Central carbon and energy metabolites in mouse RAW macrophages infected with murine norovirus-1

RAW 264.7 mouse macrophages were bound with murine norovirus-1 on ice at a multiplicity of infection of 5, washed, and cultured for 7.5 hours, which is within the virus's first replication cycle. Murine norovirus is a positive-strand RNA calicivirus that replicates in macrophages and reshapes host metabolism. Cells were rinsed with ammonium acetate and snap-frozen for polar metabolite measurement.

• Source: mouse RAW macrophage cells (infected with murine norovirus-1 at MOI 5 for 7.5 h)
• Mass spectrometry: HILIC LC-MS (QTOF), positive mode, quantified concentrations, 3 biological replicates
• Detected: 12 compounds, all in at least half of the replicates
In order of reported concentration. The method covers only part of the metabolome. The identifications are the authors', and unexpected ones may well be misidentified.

ATP; Citric acid; ADP; Malic acid; Glucose 6-phosphate; AMP; NAD+; Sedoheptulose 7-phosphate; NADP+; Fructose 1,6-bisphosphate; 6-Phosphogluconic acid; FAD.

The adenylate pool is dominated by ATP, with ADP and AMP much lower. Citrate and malate stand out among the organic acids, and erythrose 4-phosphate leads the sugar phosphates, ahead of glucose 6-phosphate.